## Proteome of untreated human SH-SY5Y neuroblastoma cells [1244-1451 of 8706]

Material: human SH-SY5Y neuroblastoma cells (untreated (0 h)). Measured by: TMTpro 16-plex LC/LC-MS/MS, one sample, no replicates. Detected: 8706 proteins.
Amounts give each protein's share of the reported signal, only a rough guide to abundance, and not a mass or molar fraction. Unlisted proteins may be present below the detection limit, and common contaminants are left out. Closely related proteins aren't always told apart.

Rank	Gene name	Abundance (%)
1244	SLC3A2	0.013
1245	MARK3	0.013
1246	NCBP1	0.013
1247	CAPNS1	0.013
1248	OGDHL	0.013
1249	TM9SF3	0.013
1250	SLC35F6	0.013
1251	RRS1	0.013
1252	TNPO2	0.013
1253	SF3B4	0.013
1254	NDUFA12	0.013
1255	SLC9A3R1_72744856_401aa	0.013
1256	HMGB1	0.013
1257	SMAD5	0.013
1258	REEP5	0.013
1259	SFXN3	0.013
1260	HNRNPUL1	0.013
1261	PRKCA	0.013
1262	MRPL37	0.013
1263	PRPF38B	0.013
1264	SRC	0.013
1265	ARID2	0.013
1266	WBP2	0.013
1267	HMGN4	0.013
1268	EMILIN1	0.013
1269	RBM10_47004691_1036aa	0.013
1270	B4E132	0.013
1271	LUC7L3	0.013
1272	CRYZ	0.013
1273	RBM10	0.013
1274	AS3MT	0.013
1275	A0A075EKM8	0.013
1276	CCDC57	0.013
1277	SLK	0.013
1278	SELENOH	0.013
1279	ABCD3	0.013
1280	TPT1	0.013
1281	CREB1	0.013
1282	SNX6	0.013
1283	EMC1	0.013
1284	CMPK1	0.013
1285	NFIB	0.013
1286	PWP2	0.013
1287	CAB39	0.013
1288	SEPTIN8	0.013
1289	UBR4	0.013
1290	RNH1	0.013
1291	B4E1R7	0.013
1292	PRRC2A	0.013
1293	HUWE1	0.013
1294	RBFOX2	0.013
1295	CRIP2	0.013
1296	SERPINH1	0.013
1297	FMR1	0.013
1298	ZMPSTE24	0.013
1299	DIS3	0.013
1300	RRP1	0.013
1301	FDFT1	0.013
1302	PPIG	0.013
1303	ZC3H13	0.013
1304	SLC30A9	0.013
1305	CAD	0.013
1306	DCLK1	0.013
1307	NIT2	0.013
1308	SEC22B	0.013
1309	RBBP6	0.013
1310	MRPS28	0.013
1311	NCKAP1	0.013
1312	IQGAP1	0.013
1313	USO1	0.013
1314	GFM1	0.013
1315	TRIM24	0.013
1316	DDT	0.013
1317	SCP2	0.013
1318	PLRG1	0.013
1319	MRPL3	0.013
1320	TRIM24_138145170_1091aa	0.013
1321	NAA16	0.013
1322	SEC24D	0.013
1323	UBE2L3	0.013
1324	Q59EF6	0.013
1325	KLC2	0.013
1326	RAB6B	0.013
1327	IARS2	0.013
1328	QPRT	0.013
1329	CTNNBL1	0.013
1330	ADK	0.013
1331	SLC9B2	0.013
1332	USP11	0.013
1333	UBE2O	0.013
1334	TXLNG	0.013
1335	PTCD3	0.013
1336	RPA1	0.013
1337	TCF4	0.013
1338	NSRP1	0.013
1339	CDK5	0.013
1340	TCF3	0.013
1341	MRPL53	0.012
1342	CPD	0.012
1343	IGF2BP3	0.012
1344	EXOSC7	0.012
1345	VAPB	0.012
1346	ENDOG	0.012
1347	LBR	0.012
1348	PLD3	0.012
1349	PSMB2	0.012
1350	IMPDH1	0.012
1351	QNG1	0.012
1352	XAB2	0.012
1353	NACA	0.012
1354	ARHGEF2	0.012
1355	UBE2E3	0.012
1356	TMOD1	0.012
1357	TXNL4A	0.012
1358	DPP3	0.012
1359	THOC2	0.012
1360	ATP1B1	0.012
1361	NOC3L	0.012
1362	RPL30	0.012
1363	MIA3	0.012
1364	RBM12B	0.012
1365	PPP5C	0.012
1366	PC	0.012
1367	SNRPA1	0.012
1368	BDH2	0.012
1369	REXO4	0.012
1370	B4DKN9	0.012
1371	COPS4	0.012
1372	NDUFV1	0.012
1373	RPN2	0.012
1374	CKMT1A	0.012
1375	UBE4B	0.012
1376	OGDH	0.012
1377	SEC61B	0.012
1378	RAB35	0.012
1379	THOP1	0.012
1380	WDR3	0.012
1381	APEX1	0.012
1382	CSDE1	0.012
1383	FAF2	0.012
1384	CSTF3	0.012
1385	UBE2E1	0.012
1386	COPZ1	0.012
1387	AFDN	0.012
1388	COX2	0.012
1389	UBE2Q1	0.012
1390	AP3B1	0.012
1391	RPRD1B	0.012
1392	LSM8	0.012
1393	RAB8B	0.012
1394	WIZ	0.012
1395	RTN4	0.012
1396	SDF4	0.012
1397	DDAH2	0.012
1398	MRPL43	0.012
1399	MRPL21	0.012
1400	ACTR1A	0.012
1401	EWSR1	0.012
1402	DDX50	0.012
1403	GTPBP4	0.012
1404	MAPK3	0.012
1405	WDR36	0.012
1406	COX7C	0.012
1407	CLTCL1	0.012
1408	SRPRA	0.012
1409	ANXA11	0.012
1410	CHGA	0.012
1411	PSMA5	0.012
1412	ARHGEF7	0.012
1413	DIDO1	0.012
1414	DNAJC9	0.012
1415	HCFC1	0.012
1416	ROCK2	0.012
1417	YLPM1	0.012
1418	RAD21	0.012
1419	ACTN2	0.012
1420	WDR43	0.012
1421	MTX1	0.012
1422	EIF3F	0.012
1423	RCC1	0.012
1424	GAA	0.012
1425	PCYOX1	0.012
1426	MRPS16	0.012
1427	NLN	0.012
1428	AP1M1	0.012
1429	PHOX2A	0.012
1430	GABARAPL1	0.012
1431	CBFB	0.012
1432	TARS2	0.012
1433	MYL9	0.011
1434	ARL3	0.011
1435	LSAMP	0.011
1436	POLDIP2	0.011
1437	MRPS35	0.011
1438	EIF5A	0.011
1439	TPD52L2	0.011
1440	RPS20	0.011
1441	TMX3	0.011
1442	CORO1B	0.011
1443	GNL3	0.011
1444	CPSF1	0.011
1445	GABARAP	0.011
1446	MRPL20	0.011
1447	AP1G1	0.011
1448	LRRC40	0.011
1449	HEXB	0.011
1450	DIAPH1	0.011
1451	ITGA1	0.011